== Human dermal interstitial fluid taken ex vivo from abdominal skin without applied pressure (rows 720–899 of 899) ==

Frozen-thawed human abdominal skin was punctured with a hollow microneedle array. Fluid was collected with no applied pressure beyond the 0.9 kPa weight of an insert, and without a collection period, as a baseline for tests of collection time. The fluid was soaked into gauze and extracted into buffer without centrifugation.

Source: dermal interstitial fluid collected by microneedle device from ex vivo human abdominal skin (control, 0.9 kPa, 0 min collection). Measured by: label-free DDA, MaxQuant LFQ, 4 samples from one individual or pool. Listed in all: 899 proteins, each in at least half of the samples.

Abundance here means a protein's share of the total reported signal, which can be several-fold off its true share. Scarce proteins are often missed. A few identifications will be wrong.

  CFHR2 – Complement factor H-related protein 2; 37 ppm
  PPP2CB/PPP2CA – Serine/threonine-protein phosphatase 2A catalytic subunit beta isoform; 37 ppm
  NDRG1 – Protein NDRG1; 37 ppm
  CRYAB – Alpha-crystallin B chain; 37 ppm
  SERPIND1 – Heparin cofactor 2; 37 ppm
  PZP – Pregnancy zone protein; 37 ppm
  CLIC4 – Chloride intracellular channel protein 4; 37 ppm
  RNASET2 – Ribonuclease T2; 37 ppm
  HPR – Haptoglobin-related protein; 37 ppm
  SERPINB6 – Serpin B6; 37 ppm
  PDLIM2 – PDZ and LIM domain protein 2; 36 ppm
  TKFC – Triokinase/FMN cyclase; 36 ppm
  PSMB6 – Proteasome subunit beta type-6; 36 ppm
  ITIH3 – Inter-alpha-trypsin inhibitor heavy chain H3; 35 ppm
  CNBP – CCHC-type zinc finger nucleic acid binding protein; 35 ppm
  PPA2 – Inorganic pyrophosphatase 2, mitochondrial; 35 ppm
  THUMPD1 – THUMP domain-containing protein 1; 35 ppm
  ISOC1 – Isochorismatase domain-containing protein 1; 35 ppm
  IVL – Involucrin; 35 ppm
  SAE1 – SUMO-activating enzyme subunit 1; 34 ppm
  NENF – Neudesin; 34 ppm
  CRYL1 – Lambda-crystallin homolog; 34 ppm
  IDI1 – Isopentenyl-diphosphate Delta-isomerase 1; 34 ppm
  OLA1 – Obg-like ATPase 1; 33 ppm
  DUT – Deoxyuridine 5'-triphosphate nucleotidohydrolase, mitochondrial; 33 ppm
  APOC1 – Apolipoprotein C-I; 33 ppm
  EEF1G – Elongation factor 1-gamma; 33 ppm
  MAPRE1 – Microtubule-associated protein RP/EB family member 1; 33 ppm
  PPM1F – Protein phosphatase 1F; 32 ppm
  STX7 – Syntaxin-7; 32 ppm
  PPP2R1A – Serine/threonine-protein phosphatase 2A 65 kDa regulatory subunit A alpha isoform; 32 ppm
  EEF1B2 – Elongation factor 1-beta; 32 ppm
  ASAH1 – Acid ceramidase; 32 ppm
  ELN – Elastin; 32 ppm
  LPP – Lipoma-preferred partner; 31 ppm
  STIP1 – Stress-induced-phosphoprotein 1; 31 ppm
  DCXR – L-xylulose reductase; 31 ppm
  CAPZA2 – F-actin-capping protein subunit alpha-2; 31 ppm
  TXNRD1 – Thioredoxin reductase 1, cytoplasmic; 30 ppm
  EFHD2 – EF-hand domain-containing protein D2; 30 ppm
  CDV3 – Protein CDV3 homolog; 30 ppm
  UBXN1 – UBX domain-containing protein 1; 30 ppm
  PRDX4 – Peroxiredoxin-4; 29 ppm
  ERAP1 – Endoplasmic reticulum aminopeptidase 1; 29 ppm
  EIF4A1/EIF4A2 – Eukaryotic initiation factor 4A-I; 29 ppm
  SNX2 – Sorting nexin-2; 29 ppm
  SYNCRIP – Heterogeneous nuclear ribonucleoprotein Q; 29 ppm
  MCAM – Cell surface glycoprotein MUC18; 28 ppm
  AARS1 – Alanine--tRNA ligase, cytoplasmic; 28 ppm
  PDLIM5 – PDZ and LIM domain protein 5; 28 ppm
  S100B – Protein S100-B; 28 ppm
  PYM1 – Partner of Y14 and mago; 27 ppm
  MRC2 – C-type mannose receptor 2; 27 ppm
  PYGL – Glycogen phosphorylase, liver form; 27 ppm
  ATP6V1B2 – V-type proton ATPase subunit B, brain isoform; 27 ppm
  ATP6V1G1/ATP6V1G2 – V-type proton ATPase subunit G 1; 27 ppm
  ECI1 – Enoyl-CoA delta isomerase 1, mitochondrial; 27 ppm
  HNRNPUL1 – Heterogeneous nuclear ribonucleoprotein U-like protein 1; 27 ppm
  NPM1 – Nucleophosmin; 27 ppm
  ATP6V1A – V-type proton ATPase catalytic subunit A; 27 ppm
  DCPS – m7GpppX diphosphatase; 27 ppm
  CD109 – CD109 antigen; 27 ppm
  NNMT – Nicotinamide N-methyltransferase; 27 ppm
  CHMP4A – Charged multivesicular body protein 4a; 27 ppm
  PHYHD1 – Phytanoyl-CoA dioxygenase domain-containing protein 1; 27 ppm
  USP14 – Ubiquitin carboxyl-terminal hydrolase 14; 27 ppm
  ASPRV1 – Retroviral-like aspartic protease 1; 26 ppm
  NAE1 – NEDD8-activating enzyme E1 regulatory subunit; 26 ppm
  KLKB1 – Plasma kallikrein; 26 ppm
  SPTBN1 – Spectrin beta chain, non-erythrocytic 1; 26 ppm
  GART – Trifunctional purine biosynthetic protein adenosine-3; 26 ppm
  ERP29 – Endoplasmic reticulum resident protein 29; 26 ppm
  RAB11A – Ras-related protein Rab-11A; 26 ppm
  CD14 – Monocyte differentiation antigen CD14; 26 ppm
  HPRT1 – Hypoxanthine-guanine phosphoribosyltransferase; 26 ppm
  SNX5 – Sorting nexin-5; 25 ppm
  TLN1 – Talin-1; 25 ppm
  RNASE4 – Ribonuclease 4; 25 ppm
  PSMD10 – 26S proteasome non-ATPase regulatory subunit 10; 25 ppm
  BLVRA – Biliverdin reductase A; 25 ppm
  SMS – Spermine synthase; 25 ppm
  RBBP9 – Serine hydrolase RBBP9; 25 ppm
  MMP2 – 72 kDa type IV collagenase; 25 ppm
  MRC1 – Macrophage mannose receptor 1; 25 ppm
  EPB41L2 – Band 4.1-like protein 2; 24 ppm
  HNRNPCL4/HNRNPCL1/HNRNPCL3/… – Heterogeneous nuclear ribonucleoprotein C-like 4; 24 ppm
  PA2G4 – Proliferation-associated protein 2G4; 24 ppm
  TUFM – Elongation factor Tu, mitochondrial; 24 ppm
  NAXD – ATP-dependent (S)-NAD(P)H-hydrate dehydratase; 24 ppm
  G6PD – Glucose-6-phosphate 1-dehydrogenase; 23 ppm
  PMVK – Phosphomevalonate kinase; 23 ppm
  FBLN2 – Fibulin-2; 23 ppm
  GORASP2 – Golgi reassembly-stacking protein 2; 23 ppm
  FNTA – Protein farnesyltransferase/geranylgeranyltransferase type-1 subunit alpha; 23 ppm
  CTSH – Pro-cathepsin H; 23 ppm
  MAN2B1 – Lysosomal alpha-mannosidase; 22 ppm
  ARHGAP1 – Rho GTPase-activating protein 1; 22 ppm
  LANCL1 – Glutathione S-transferase LANCL1; 22 ppm
  CMBL – Carboxymethylenebutenolidase homolog; 22 ppm
  PLTP – Phospholipid transfer protein; 22 ppm
  GGACT – Gamma-glutamylaminecyclotransferase; 22 ppm
  PCBP2 – Poly(rC)-binding protein 2; 22 ppm
  RAP1BL/RAP1B/RAP1A – Ras-related protein Rap-1b-like protein; 22 ppm
  AEBP1 – Adipocyte enhancer-binding protein 1; 22 ppm
  TOM1 – Target of Myb1 membrane trafficking protein; 21 ppm
  ELOB – Elongin-B; 21 ppm
  DDB1 – DNA damage-binding protein 1; 21 ppm
  HNRNPDL – Heterogeneous nuclear ribonucleoprotein D-like; 21 ppm
  ME2 – NAD-dependent malic enzyme, mitochondrial; 21 ppm
  EEF1D – Elongation factor 1-delta; 21 ppm
  TNXB/TNXA – Tenascin-X; 21 ppm
  CHMP4B – Charged multivesicular body protein 4b; 20 ppm
  BOLA2 – BolA-like protein 2; 20 ppm
  SARNP – SAP domain-containing ribonucleoprotein; 20 ppm
  EPB41L3 – Band 4.1-like protein 3; 20 ppm
  PLIN4 – Perilipin-4; 19 ppm
  LACTB2 – Endoribonuclease LACTB2; 18 ppm
  PROS1 – Vitamin K-dependent protein S; 18 ppm
  API5 – Apoptosis inhibitor 5; 18 ppm
  IDE – Insulin-degrading enzyme; 18 ppm
  GSTM4 – Glutathione S-transferase Mu 4; 18 ppm
  ERH – Enhancer of rudimentary homolog; 17 ppm
  AOX1 – Aldehyde oxidase; 17 ppm
  CFL2 – Cofilin-2; 17 ppm
  KRT77 – Keratin, type II cytoskeletal 1b; 15 ppm
  KRAS/HRAS/NRAS – GTPase KRas; 15 ppm
  RPA1 – Replication protein A 70 kDa DNA-binding subunit; 15 ppm
  HMGN1 – Non-histone chromosomal protein HMG-14; 15 ppm
  UGDH – UDP-glucose 6-dehydrogenase; 15 ppm
  CAPN2 – Calpain-2 catalytic subunit; 15 ppm
  PITPNB – Phosphatidylinositol transfer protein beta isoform; 14 ppm
  AKAP12 – A-kinase anchor protein 12; 14 ppm
  PFDN2 – Prefoldin subunit 2; 14 ppm
  STRAP – Serine-threonine kinase receptor-associated protein; 14 ppm
  CNN3 – Calponin-3; 14 ppm
  ANXA6 – Annexin A6; 14 ppm
  KPRP – Keratinocyte proline-rich protein; 14 ppm
  SCP2 – Sterol carrier protein 2; 13 ppm
  HGFAC – Hepatocyte growth factor activator serine protease; 13 ppm
  VASP – Vasodilator-stimulated phosphoprotein; 13 ppm
  KPNB1 – Importin subunit beta-1; 13 ppm
  ACP1 – Low molecular weight phosphotyrosine protein phosphatase; 13 ppm
  ARMT1 – Damage-control phosphatase ARMT1; 13 ppm
  TOLLIP – Toll-interacting protein; 13 ppm
  PCMT1 – Protein-L-isoaspartate(D-aspartate) O-methyltransferase; 13 ppm
  L3HYPDH – Trans-3-hydroxy-L-proline dehydratase; 13 ppm
  BROX – BRO1 domain-containing protein BROX; 12 ppm
  COL12A1 – Collagen alpha-1(XII) chain; 12 ppm
  FIS1 – Mitochondrial fission 1 protein; 12 ppm
  CLTC – Clathrin heavy chain 1; 12 ppm
  TBCB – Tubulin-folding cofactor B; 11 ppm
  UBLCP1 – Ubiquitin-like domain-containing CTD phosphatase 1; 11 ppm
  SNX3 – Sorting nexin-3; 11 ppm
  UBA3 – NEDD8-activating enzyme E1 catalytic subunit; 11 ppm
  CTSV – Cathepsin L2; 10 ppm
  DPYD – Dihydropyrimidine dehydrogenase [NADP(+)]; 9.9 ppm
  HNRNPF – Heterogeneous nuclear ribonucleoprotein F; 9.8 ppm
  SULT1A4/SULT1A3 – Sulfotransferase 1A4; 9.7 ppm
  LSP1 – Lymphocyte-specific protein 1; 9.2 ppm
  NCCRP1 – F-box only protein 50; 9 ppm
  MYH9 – Myosin-9; 9 ppm
  GALK1 – Galactokinase; 8.7 ppm
  EPHX2 – Bifunctional epoxide hydrolase 2; 8.5 ppm
  MTHFD1 – C-1-tetrahydrofolate synthase, cytoplasmic; 8.3 ppm
  DNPEP – Aspartyl aminopeptidase; 8 ppm
  RAB5C – Ras-related protein Rab-5C; 7.8 ppm
  IDH2 – Isocitrate dehydrogenase [NADP], mitochondrial; 7.4 ppm
  HNRNPL – Heterogeneous nuclear ribonucleoprotein L; 7.2 ppm
  APOL1 – Apolipoprotein L1; 7.2 ppm
  PSMD9 – 26S proteasome non-ATPase regulatory subunit 9; 6.6 ppm
  PDAP1 – 28 kDa heat- and acid-stable phosphoprotein; 6.5 ppm
  TNS1 – Tensin-1; 5.4 ppm
  DDX19B/DDX19A – ATP-dependent RNA helicase DDX19B; 5.2 ppm
  VWA5A – von Willebrand factor A domain-containing protein 5A; 4.7 ppm
  FERMT3 – Fermitin family homolog 3; 3.8 ppm
  ACAT1 – Acetyl-CoA acetyltransferase, mitochondrial; 3.7 ppm
  RDX – Radixin; 3.6 ppm
  BIN1 – Myc box-dependent-interacting protein 1; 2 ppm
  RAB21 – Ras-related protein Rab-21; 2 ppm
  ATP5IF1 – ATPase inhibitor, mitochondrial; 1.4 ppm